Ixodes ricinus putative alpha tubulin (TUBB)

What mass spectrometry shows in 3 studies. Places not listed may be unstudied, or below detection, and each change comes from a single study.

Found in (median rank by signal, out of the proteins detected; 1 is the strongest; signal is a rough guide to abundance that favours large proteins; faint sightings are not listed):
* midgut: no. 74 of 800 (3 studies, 44 to 230)

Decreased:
* midgut of adult female Ixodes ricinus ticks; 4 days after detachment vs unfed: 2.3-fold (n=3)
* midgut of adult female Ixodes ricinus ticks; 6 days after detachment vs unfed: 3.2-fold (n=3)